== yclP Petrobactin import ATP-binding protein YclP, Bacillus subtilis ==

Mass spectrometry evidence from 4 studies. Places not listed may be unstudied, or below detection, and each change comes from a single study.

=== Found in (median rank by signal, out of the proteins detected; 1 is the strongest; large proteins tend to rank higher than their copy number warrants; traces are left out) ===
- cultured cells: no. 1300 of 2000 (2 studies, 1100 to 1500)
- pellicle biofilm: no. 1600 of 2500 (1 study)

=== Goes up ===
- 60 min at 54 °C vs before heat shock, wild type [Bacillus subtilis cultures grown in LB medium at 37 °C]: 3.6-fold (n=3)

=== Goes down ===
- 3% ethanol (60 min) vs untreated, in stressosome deletion strain [Bacillus subtilis PY79 cells with clean deletion of rsbRA-rsbS and all other stressosome components]: 1.9-fold (n=3)